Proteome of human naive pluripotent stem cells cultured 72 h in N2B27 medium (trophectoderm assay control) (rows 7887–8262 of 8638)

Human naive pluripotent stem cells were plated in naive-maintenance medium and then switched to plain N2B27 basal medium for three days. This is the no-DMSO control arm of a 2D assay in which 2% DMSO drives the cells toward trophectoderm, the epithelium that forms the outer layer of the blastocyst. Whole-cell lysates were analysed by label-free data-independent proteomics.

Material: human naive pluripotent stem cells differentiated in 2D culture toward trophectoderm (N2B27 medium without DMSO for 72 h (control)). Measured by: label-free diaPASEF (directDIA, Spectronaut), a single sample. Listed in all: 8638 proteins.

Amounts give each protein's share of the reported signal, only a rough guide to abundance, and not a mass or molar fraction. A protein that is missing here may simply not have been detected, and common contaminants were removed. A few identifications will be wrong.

rank	gene	name	share (ppm)
7887	FAN1	Fanconi-associated nuclease 1	3.1
7888	ARHGEF26	Rho guanine nucleotide exchange factor 26	3.1
7889	GSTT1	Glutathione S-transferase theta-1	3
7890	TRIM47	E3 ubiquitin-protein ligase TRIM47	3
7891	SLC43A1	Large neutral amino acids transporter small subunit 3	3
7892	DPP7	Dipeptidyl peptidase 2	3
7893	SLC39A6	Zinc transporter ZIP6	3
7894	ADAM8	Disintegrin and metalloproteinase domain-containing protein 8	3
7895	CNKSR1	Connector enhancer of kinase suppressor of ras 1	3
7896	TTC21B	Tetratricopeptide repeat protein 21B	3
7897	BRK1	Protein BRICK1	3
7898	BBS1	BBSome complex member BBS1	3
7899	CNTNAP3B	Contactin-associated protein-like 3B	3
7900	SAG	S-arrestin	3
7901	PTK2B	Protein-tyrosine kinase 2-beta	3
7902	PTN	Pleiotrophin	3
7903	ESCO2	N-acetyltransferase ESCO2	3
7904	ATP8B1	Phospholipid-transporting ATPase IC	3
7905	SEMA7A	Semaphorin-7A	3
7906	TIMM9	Mitochondrial import inner membrane translocase subunit Tim9	3
7907	PPM1D	Protein phosphatase 1D	3
7908	RIMOC1	RAB7A-interacting MON1-CCZ1 complex subunit 1	3
7909	DOCK4	Dedicator of cytokinesis protein 4	3
7910	ZNRF1	E3 ubiquitin-protein ligase ZNRF1	3
7911	APBA2	Amyloid-beta A4 precursor protein-binding family A member 2	3
7912	WSB1	WD repeat and SOCS box-containing protein 1	3
7913	TAP1	Antigen peptide transporter 1	3
7914	FBRS	Probable fibrosin-1	3
7915	VASN	Vasorin	3
7916	NAALAD2	N-acetylated-alpha-linked acidic dipeptidase 2	3
7917	AHNAK2	Protein AHNAK2	3
7918	QPCT	Glutaminyl-peptide cyclotransferase	3
7919	TMEM164	Transmembrane protein 164	3
7920	ZNF611	Zinc finger protein 611	3
7921	TXNIP	Thioredoxin-interacting protein	3
7922	MAST3	Microtubule-associated serine/threonine-protein kinase 3	3
7923	CIBAR1	CBY1-interacting BAR domain-containing protein 1	3
7924	RHBDF1	Inactive rhomboid protein 1	3
7925	IFT80	Intraflagellar transport protein 80 homolog	3
7926	PNPLA4	Patatin-like phospholipase domain-containing protein 4	3
7927	TLE4	Transducin-like enhancer protein 4	3
7928	MTSS1	Protein MTSS 1	3
7929	TNS1	Tensin-1	3
7930	MATN3	Matrilin-3	3
7931	NDRG2	Protein NDRG2	3
7932	IRS2	Insulin receptor substrate 2	3
7933	ZHX3	Zinc fingers and homeoboxes protein 3	3
7934	PLEKHA2	Pleckstrin homology domain-containing family A member 2	3
7935	ADSS1	Adenylosuccinate synthetase isozyme 1	3
7936	MKRN4P	Putative E3 ubiquitin-protein ligase makorin-4	3
7937	TYK2	Non-receptor tyrosine-protein kinase TYK2	3
7938	ATP11B	Phospholipid-transporting ATPase IF	3
7939	ABHD3	Phospholipase ABHD3	3
7940	ZNF672	Zinc finger protein 672	2.9
7941	CALCOCO2	Calcium-binding and coiled-coil domain-containing protein 2	2.9
7942	DHRSX	Polyprenol dehydrogenase	2.9
7943	DOT1L	Histone-lysine N-methyltransferase, H3 lysine-79 specific	2.9
7944	MBTPS2	Membrane-bound transcription factor site-2 protease	2.9
7945	NFATC3	Nuclear factor of activated T-cells, cytoplasmic 3	2.9
7946	JAG2	Protein jagged-2	2.9
7947	TMEM62	Transmembrane protein 62	2.9
7948	GALNT12	Polypeptide N-acetylgalactosaminyltransferase 12	2.9
7949	GABRB3	Gamma-aminobutyric acid receptor subunit beta-3	2.9
7950	EPS8L1	Epidermal growth factor receptor kinase substrate 8-like protein 1	2.9
7951	ZC3H12A	Endoribonuclease ZC3H12A	2.9
7952	NACA4P	Putative nascent polypeptide-associated complex subunit alpha-like protein	2.9
7953	TMEM120B	Transmembrane protein 120B	2.9
7954	SLC4A8	Electroneutral sodium bicarbonate exchanger 1	2.9
7955	SMURF1	E3 ubiquitin-protein ligase SMURF1	2.9
7956	FBXO2	F-box only protein 2	2.9
7957	SPRY2	Protein sprouty homolog 2	2.9
7958	ZNF562	Zinc finger protein 562	2.9
7959	BTBD2	BTB/POZ domain-containing protein 2	2.9
7960	KCTD18	BTB/POZ domain-containing protein KCTD18	2.9
7961	EPHX2	Bifunctional epoxide hydrolase 2	2.9
7962	ZNF44	Zinc finger protein 44	2.9
7963	ZDHHC21	Palmitoyltransferase ZDHHC21	2.9
7964	C5orf24	UPF0461 protein C5orf24	2.9
7965	PHC2	Polyhomeotic-like protein 2	2.9
7966	JUNB	Transcription factor JunB	2.9
7967	RNF135	E3 ubiquitin-protein ligase RNF135	2.9
7968	MED22	Mediator of RNA polymerase II transcription subunit 22	2.9
7969	IL6R	Interleukin-6 receptor subunit alpha	2.9
7970	ANKH	Mineralization regulator ANKH	2.9
7971	FAM111B	Serine protease FAM111B	2.9
7972	SFT2D3	Vesicle transport protein SFT2C	2.9
7973	DEAF1	Deformed epidermal autoregulatory factor 1 homolog	2.9
7974	KRTCAP3	Keratinocyte-associated protein 3	2.9
7975	GNPDA2	Glucosamine-6-phosphate deaminase 2	2.8
7976	FBXO42	F-box only protein 42	2.8
7977	ARHGAP27	Rho GTPase-activating protein 27	2.8
7978	THAP4	Peroxynitrite isomerase THAP4	2.8
7979	ARMCX5	Armadillo repeat-containing X-linked protein 5	2.8
7980	DACT2	Dapper homolog 2	2.8
7981	TAPT1	Transmembrane anterior posterior transformation protein 1 homolog	2.8
7982	PIWIL2	Piwi-like protein 2	2.8
7983	COX17	Cytochrome c oxidase copper chaperone	2.8
7984	SLC46A1	Proton-coupled folate transporter	2.8
7985	LYSMD3	LysM and putative peptidoglycan-binding domain-containing protein 3	2.8
7986	LMBRD1	Lysosomal cobalamin transport escort protein LMBD1	2.8
7987	SLC19A1	Reduced folate transporter	2.8
7988	DNASE1L1	Deoxyribonuclease-1-like 1	2.8
7989	JAG1	Protein jagged-1	2.8
7990	ZBTB44	Zinc finger and BTB domain-containing protein 44	2.8
7991	ZNF697	Zinc finger protein 697	2.8
7992	TNFAIP2	Tumor necrosis factor alpha-induced protein 2	2.8
7993	AGMAT	Guanidino acid hydrolase, mitochondrial	2.8
7994	HEMK2	Methyltransferase HEMK2	2.8
7995	SBF2	Myotubularin-related protein 13	2.8
7996	SH3YL1	SH3 domain-containing YSC84-like protein 1	2.8
7997	NAPB	Beta-soluble NSF attachment protein	2.8
7998	RAP1GAP	Rap1 GTPase-activating protein 1	2.8
7999	POMT2	Protein O-mannosyl-transferase 2	2.8
8000	SDSL	Serine dehydratase-like	2.8
8001	CEP120	Centrosomal protein of 120 kDa	2.8
8002	COL1A1	Collagen alpha-1(I) chain	2.8
8003	GATM	Glycine amidinotransferase, mitochondrial	2.8
8004	ARHGEF39	Rho guanine nucleotide exchange factor 39	2.8
8005	FAAP100	Fanconi anemia core complex-associated protein 100	2.8
8006	BLOC1S6	Biogenesis of lysosome-related organelles complex 1 subunit 6	2.8
8007	RNF6	E3 ubiquitin-protein ligase RNF6	2.8
8008	LNX1	E3 ubiquitin-protein ligase LNX	2.8
8009	MAEL	Protein maelstrom homolog	2.8
8010	TBX3	T-box transcription factor TBX3	2.8
8011	IL1RAP	Interleukin-1 receptor accessory protein	2.8
8012	CD276	CD276 antigen	2.8
8013	POLR2I	DNA-directed RNA polymerase II subunit RPB9	2.8
8014	VASH2	Tubulinyl-Tyr carboxypeptidase 2	2.8
8015	PXDC1	PX domain-containing protein 1	2.8
8016	GLRX2	Glutaredoxin-2, mitochondrial	2.7
8017	PRDM15	PR domain zinc finger protein 15	2.7
8018	MSRA	Mitochondrial peptide methionine sulfoxide reductase	2.7
8019	CMTR2	Cap-specific mRNA (nucleoside-2'-O-)-methyltransferase 2	2.7
8020	SOX17	Transcription factor SOX-17	2.7
8021	ZBTB45	Zinc finger and BTB domain-containing protein 45	2.7
8022	XPA	DNA repair protein complementing XP-A cells	2.7
8023	MBOAT2	Membrane-bound glycerophospholipid O-acyltransferase 2	2.7
8024	PDE4A	3',5'-cyclic-AMP phosphodiesterase 4A	2.7
8025	MUS81	Structure-specific endonuclease subunit MUS81	2.7
8026	IRS1	Insulin receptor substrate 1	2.7
8027	ITPRIPL2	Inositol 1,4,5-trisphosphate receptor-interacting protein-like 2	2.7
8028	PTPN21	Tyrosine-protein phosphatase non-receptor type 21	2.7
8029	UBL7	Ubiquitin-like protein 7	2.7
8030	ZNF652	Zinc finger protein 652	2.7
8031	CENPP	Centromere protein P	2.7
8032	CLK4	Dual specificity protein kinase CLK4	2.7
8033	DENND1A	DENN domain-containing protein 1A	2.7
8034	ATG4C	Cysteine protease ATG4C	2.7
8035	SPATA18	Mitochondria-eating protein	2.7
8036	PLEKHA3	Pleckstrin homology domain-containing family A member 3	2.7
8037	STRADA	STE20-related kinase adapter protein alpha	2.7
8038	SNAI1	Zinc finger protein SNAI1	2.7
8039	TNIP2	TNFAIP3-interacting protein 2	2.7
8040	RCN3	Reticulocalbin-3	2.7
8041	CES1	Liver carboxylesterase 1	2.7
8042	PDZRN3	E3 ubiquitin-protein ligase PDZRN3	2.7
8043	UBE3B	Ubiquitin-protein ligase E3B	2.7
8044	SPIRE1	Protein spire homolog 1	2.7
8045	ZBTB7B	Zinc finger and BTB domain-containing protein 7B	2.7
8046	PPM1J	Protein phosphatase 1J	2.7
8047	EHBP1L1	EH domain-binding protein 1-like protein 1	2.7
8048	DNAH12	Dynein axonemal heavy chain 12	2.7
8049	MKNK2	MAP kinase-interacting serine/threonine-protein kinase 2	2.7
8050	PLEKHM1	Pleckstrin homology domain-containing family M member 1	2.7
8051	MED12L	Mediator of RNA polymerase II transcription subunit 12-like protein	2.7
8052	NOVA1	RNA-binding protein Nova-1	2.7
8053	TRADD	Tumor necrosis factor receptor type 1-associated DEATH domain protein	2.7
8054	ATP7A	Copper-transporting ATPase 1	2.6
8055	SNX10	Sorting nexin-10	2.6
8056	ZNF766	Zinc finger protein 766	2.6
8057	ZNF646	Zinc finger protein 646	2.6
8058	ZSCAN12	Zinc finger and SCAN domain-containing protein 12	2.6
8059	SEMA6B	Semaphorin-6B	2.6
8060	LMF1	Lipase maturation factor 1	2.6
8061	SMIM1	Small integral membrane protein 1	2.6
8062	HGSNAT	Heparan-alpha-glucosaminide N-acetyltransferase	2.6
8063	WDR35	WD repeat-containing protein 35	2.6
8064	SLC35D2	Nucleotide sugar transporter SLC35D2	2.6
8065	FAM193B	Protein FAM193B	2.6
8066	PIGQ	Phosphatidylinositol N-acetylglucosaminyltransferase subunit Q	2.6
8067	MID1IP1	Mid1-interacting protein 1	2.6
8068	PLCD3	1-phosphatidylinositol 4,5-bisphosphate phosphodiesterase delta-3	2.6
8069	CFAP418	Cilia- and flagella-associated protein 418	2.6
8070	CYRIA	CYFIP-related Rac1 interactor A	2.6
8071	CNEP1R1	Nuclear envelope phosphatase-regulatory subunit 1	2.6
8072	ZNF829	Zinc finger protein 829	2.6
8073	ZMYM6	Zinc finger MYM-type protein 6	2.6
8074	NEXN	Nexilin	2.6
8075	MISP	Mitotic interactor and substrate of PLK1	2.6
8076	LZTS2	Leucine zipper putative tumor suppressor 2	2.6
8077	AMACR	Alpha-methylacyl-CoA racemase	2.6
8078	TMEM222	Transmembrane protein 222	2.6
8079	WWOX	WW domain-containing oxidoreductase	2.6
8080	E4F1	Transcription factor E4F1	2.6
8081	RFXAP	Regulatory factor X-associated protein	2.6
8082	DTX3L	E3 ubiquitin-protein ligase DTX3L	2.6
8083	UBE2W	Ubiquitin-conjugating enzyme E2 W	2.6
8084	TXNDC11	Thioredoxin domain-containing protein 11	2.6
8085	SRR	Serine racemase	2.6
8086	XAGE2	X antigen family member 2	2.6
8087	PEAK1	Inactive tyrosine-protein kinase PEAK1	2.6
8088	SMOX	Spermine oxidase	2.6
8089	APPL2	DCC-interacting protein 13-beta	2.6
8090	TMCO4	Transmembrane and coiled-coil domain-containing protein 4	2.6
8091	BBS2	BBSome complex member BBS2	2.6
8092	MRNIP	MRN complex-interacting protein	2.6
8093	ARL6	ADP-ribosylation factor-like protein 6	2.5
8094	FBXL3	F-box/LRR-repeat protein 3	2.5
8095	PROS1	Vitamin K-dependent protein S	2.5
8096	RNF8	E3 ubiquitin-protein ligase RNF8	2.5
8097	TBC1D25	TBC1 domain family member 25	2.5
8098	WNT11	Protein Wnt-11	2.5
8099	SPIDR	DNA repair-scaffolding protein	2.5
8100	SRRD	SRR1-like protein	2.5
8101	CACNB3	Voltage-dependent L-type calcium channel subunit beta-3	2.5
8102	GSTM3	Glutathione S-transferase Mu 3	2.5
8103	SLC39A9	Zinc transporter ZIP9	2.5
8104	B4GALNT3	Beta-1,4-N-acetylgalactosaminyltransferase 3	2.5
8105	MLXIP	MLX-interacting protein	2.5
8106	CRIM1	Cysteine-rich motor neuron 1 protein	2.5
8107	DDIT4	DNA damage-inducible transcript 4 protein	2.5
8108	EURL	Protein EURL homolog	2.5
8109	OPHN1	Oligophrenin-1	2.5
8110	PALB2	Partner and localizer of BRCA2	2.5
8111	RWDD2A	RWD domain-containing protein 2A	2.5
8112	LIPT2	Octanoyl-[acyl-carrier-protein]:protein N-octanoyltransferase LIPT2, mitochondrial	2.5
8113	RCSD1	CapZ-interacting protein	2.5
8114	LPIN2	Phosphatidate phosphatase LPIN2	2.5
8115	ZNF253	Zinc finger protein 253	2.5
8116	BID	BH3-interacting domain death agonist	2.5
8117	PHLDB3	Pleckstrin homology-like domain family B member 3	2.5
8118	ATP8B2	Phospholipid-transporting ATPase ID	2.5
8119	ZNF765	Zinc finger protein 765	2.5
8120	ZNF551	Zinc finger protein 551	2.5
8121	SLC25A40	Mitochondrial glutathione transporter SLC25A40	2.5
8122	RABGGTB	Geranylgeranyl transferase type-2 subunit beta	2.5
8123	NAT9	Alpha/beta-tubulin-N-acetyltransferase 9	2.5
8124	USP9Y	Ubiquitin carboxyl-terminal hydrolase 9Y	2.5
8125	IFT172	Intraflagellar transport protein 172 homolog	2.5
8126	ACAD11	Acyl-CoA dehydrogenase family member 11	2.5
8127	CTNNA3	Catenin alpha-3	2.5
8128	SEZ6L2	Seizure 6-like protein 2	2.5
8129	N4BP2L2	NEDD4-binding protein 2-like 2	2.5
8130	CCNI	Cyclin-I	2.5
8131	PRKX	cAMP-dependent protein kinase catalytic subunit PRKX	2.5
8132	APBA3	Amyloid-beta A4 precursor protein-binding family A member 3	2.5
8133	NUDT19	Acyl-coenzyme A diphosphatase NUDT19	2.5
8134	EPHA4	Ephrin type-A receptor 4	2.4
8135	RAB11FIP5	Rab11 family-interacting protein 5	2.4
8136	SEMA4D	Semaphorin-4D	2.4
8137	REPIN1	DNA-binding protein REPIN1	2.4
8138	VGLL4	Transcription cofactor vestigial-like protein 4	2.4
8139	STMN3	Stathmin-3	2.4
8140	SUV39H2	Histone-lysine N-methyltransferase SUV39H2	2.4
8141	SGO2	Shugoshin 2	2.4
8142	ABCC10	ATP-binding cassette sub-family C member 10	2.4
8143	UGT3A2	UDP-glucuronosyltransferase 3A2	2.4
8144	FLT1	Vascular endothelial growth factor receptor 1	2.4
8145	HAPSTR1	HUWE1-associated protein modifying stress responses 1	2.4
8146	ZNF395	Zinc finger protein 395	2.4
8147	SMPD2	Sphingomyelin phosphodiesterase 2	2.4
8148	SMO	Protein smoothened	2.4
8149	SZT2	KICSTOR complex protein SZT2	2.4
8150	CCDC14	Coiled-coil domain-containing protein 14	2.4
8151	ZNF34	Zinc finger protein 34	2.4
8152	LIPA	Lysosomal acid lipase/cholesteryl ester hydrolase	2.4
8153	SIDT2	SID1 transmembrane family member 2	2.4
8154	NEU3	Sialidase-3	2.4
8155	SYN2	Synapsin-2	2.4
8156	CHIC2	Cysteine-rich hydrophobic domain-containing protein 2	2.4
8157	KLF3	Krueppel-like factor 3	2.4
8158	SLFN5	Schlafen family member 5	2.4
8159	ZNF680	Zinc finger protein 680	2.4
8160	HLA-F	HLA class I histocompatibility antigen, alpha chain F	2.4
8161	MAPK12	Mitogen-activated protein kinase 12	2.4
8162	NDFIP2	NEDD4 family-interacting protein 2	2.4
8163	DTX3	Probable E3 ubiquitin-protein ligase DTX3	2.4
8164	NMRK1	Nicotinamide riboside kinase 1	2.4
8165	RIT1	GTP-binding protein Rit1	2.4
8166	ARHGEF40	Rho guanine nucleotide exchange factor 40	2.4
8167	ZFHX3	Zinc finger homeobox protein 3	2.4
8168	TMCO3	Transmembrane and coiled-coil domain-containing protein 3	2.4
8169	TMEM127	Transmembrane protein 127	2.4
8170	NBEA	Neurobeachin	2.4
8171	THAP3	THAP domain-containing protein 3	2.4
8172	RWDD3	RWD domain-containing protein 3	2.4
8173	SP4	Transcription factor Sp4	2.4
8174	NAIF1	Nuclear apoptosis-inducing factor 1	2.4
8175	HMGXB3	HMG domain-containing protein 3	2.4
8176	TRAIP	E3 ubiquitin-protein ligase TRAIP	2.4
8177	NUDT12	NAD-capped RNA hydrolase NUDT12	2.4
8178	TAP2	Antigen peptide transporter 2	2.4
8179	ZMAT3	Zinc finger matrin-type protein 3	2.4
8180	CNMD	Leukocyte cell-derived chemotaxin 1	2.4
8181	ZNF410	Zinc finger protein 410	2.4
8182	TCF7L1	Transcription factor 7-like 1	2.4
8183	CSPP1	Centrosome and spindle pole-associated protein 1	2.4
8184	FAM177A1	Protein FAM177A1	2.4
8185	TTLL5	Tubulin polyglutamylase TTLL5	2.4
8186	ADAT1	tRNA-specific adenosine deaminase 1	2.4
8187	FAM241B	Protein FAM241B	2.4
8188	COMMD3	COMM domain-containing protein 3	2.4
8189	RAD54L	DNA repair and recombination protein RAD54-like	2.3
8190	TRIM62	E3 ubiquitin-protein ligase TRIM62	2.3
8191	CHST6	Carbohydrate sulfotransferase 6	2.3
8192	MAN2A2	Alpha-mannosidase 2x	2.3
8193	SH2B3	SH2B adapter protein 3	2.3
8194	TMEM87B	Transmembrane protein 87B	2.3
8195	KATNBL1	KATNB1-like protein 1	2.3
8196	ZNF607	Zinc finger protein 607	2.3
8197	CEP128	Centrosomal protein of 128 kDa	2.3
8198	EZHIP	EZH inhibitory protein	2.3
8199	HECA	Headcase protein homolog	2.3
8200	AMN1	Protein AMN1 homolog	2.3
8201	MAP3K6	Mitogen-activated protein kinase kinase kinase 6	2.3
8202	ZNF76	Zinc finger protein 76	2.3
8203	ARHGEF25	Rho guanine nucleotide exchange factor 25	2.3
8204	DEPDC1	DEP domain-containing protein 1A	2.3
8205	EDEM2	ER degradation-enhancing alpha-mannosidase-like protein 2	2.3
8206	ZNF695	Zinc finger protein 695	2.3
8207	PLXNA2	Plexin-A2	2.3
8208	ZNF605	Zinc finger protein 605	2.3
8209	CYTH1	Cytohesin-1	2.3
8210	TRERF1	Transcriptional-regulating factor 1	2.3
8211	KANK4	KN motif and ankyrin repeat domain-containing protein 4	2.3
8212	FNIP1	Folliculin-interacting protein 1	2.3
8213	USP30	Ubiquitin carboxyl-terminal hydrolase 30	2.3
8214	TMEM248	Transmembrane protein 248	2.3
8215	FAM234B	Protein FAM234B	2.3
8216	ZNF875	Zinc finger protein 875	2.3
8217	ZNF624	Zinc finger protein 624	2.3
8218	KDM4D	Lysine-specific demethylase 4D	2.3
8219	STXBP6	Syntaxin-binding protein 6	2.3
8220	PTPRG	Receptor-type tyrosine-protein phosphatase gamma	2.3
8221	PPFIA3	Liprin-alpha-3	2.3
8222	AXIN1	Axin-1	2.3
8223	ZCCHC7	Zinc finger CCHC domain-containing protein 7	2.3
8224	PHACTR2	Phosphatase and actin regulator 2	2.3
8225	PDZD4	PDZ domain-containing protein 4	2.3
8226	USP18	Ubl carboxyl-terminal hydrolase 18	2.3
8227	FKBP7	Peptidyl-prolyl cis-trans isomerase FKBP7	2.3
8228	SHFL	Shiftless antiviral inhibitor of ribosomal frameshifting protein	2.3
8229	RFFL	E3 ubiquitin-protein ligase rififylin	2.3
8230	CFAP36	Cilia- and flagella-associated protein 36	2.3
8231	TNK2	Activated CDC42 kinase 1	2.3
8232	B3GALNT2	UDP-GalNAc:beta-1,3-N-acetylgalactosaminyltransferase 2	2.3
8233	ELK1	ETS domain-containing protein Elk-1	2.3
8234	HERPUD2	Homocysteine-responsive endoplasmic reticulum-resident ubiquitin-like domain member 2 protein	2.3
8235	MINDY4	Probable ubiquitin carboxyl-terminal hydrolase MINDY-4	2.3
8236	AGGF1	Angiogenic factor with G patch and FHA domains 1	2.3
8237	SHB	SH2 domain-containing adapter protein B	2.3
8238	TRMT44	Probable tRNA (uracil-O(2)-)-methyltransferase	2.2
8239	PEX10	Peroxisome biogenesis factor 10	2.2
8240	CYP1B1	Cytochrome P450 1B1	2.2
8241	CDON	Cell adhesion molecule-related/down-regulated by oncogenes	2.2
8242	SPPL2B	Signal peptide peptidase-like 2B	2.2
8243	AKAP11	A-kinase anchor protein 11	2.2
8244	KIF21B	Kinesin-like protein KIF21B	2.2
8245	RNFT1	E3 ubiquitin-protein ligase RNFT1	2.2
8246	REEP1	Receptor expression-enhancing protein 1	2.2
8247	LMBRD2	G-protein coupled receptor-associated protein LMBRD2	2.2
8248	MTBP	Mdm2-binding protein	2.2
8249	FBH1	F-box DNA helicase 1	2.2
8250	SNX13	Sorting nexin-13	2.2
8251	NCKAP5L	Nck-associated protein 5-like	2.2
8252	SCNN1A	Epithelial sodium channel subunit alpha	2.2
8253	ZNF85	Zinc finger protein 85	2.2
8254	CNR2	Cannabinoid receptor 2	2.2
8255	TBC1D20	TBC1 domain family member 20	2.2
8256	ZNF16	Zinc finger protein 16	2.2
8257	DUSP22	Dual specificity protein phosphatase 22	2.2
8258	NFU1	NFU1 iron-sulfur cluster scaffold homolog, mitochondrial	2.2
8259	SYNE3	Nesprin-3	2.2
8260	ITPRIP	Inositol 1,4,5-trisphosphate receptor-interacting protein	2.2
8261	SLF1	SMC5-SMC6 complex localization factor protein 1	2.2
8262	MRC2	C-type mannose receptor 2	2.2